# At1g52320, Kinesin-like protein in Arabidopsis thaliana

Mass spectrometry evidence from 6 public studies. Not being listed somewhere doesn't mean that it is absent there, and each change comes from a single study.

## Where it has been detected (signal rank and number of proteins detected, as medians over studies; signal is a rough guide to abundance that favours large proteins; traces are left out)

leaf  #2600 of 4300 (1 study)
seed  #4000 of 7800 (1 study)
seedling  #3900 of 5800 (1 study)

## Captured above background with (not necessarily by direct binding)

streptavidin pull-downs from 7-day-old Arabidopsis thaliana seedlings expressing TurboID-Venus-ROP6 vs streptavidin pull-downs from 7-day-old Arabidopsis thaliana seedlings expressing TurboID-YFP; TurboID-ROP6 pull-down vs TurboID-YFP alone, both mock-treated: quantified only in ROP6 mock (n=3)
miniTurbo proximity-labelling pull-downs from Arabidopsis thaliana seedlings; NRL5-miniTurbo pull-down vs promoter-only YFP-miniTurbo, both on control plates: 2.2× (n=6)

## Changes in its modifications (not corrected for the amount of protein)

K400 ubiquitination (K-ε-GG) (AT1G52320): 10-day-old Arabidopsis thaliana seedlings; dexamethasone (10 µM, 6 h, VND7 induction) vs mock, in VND7-VP16-GR line: 1.5× lower (n=4)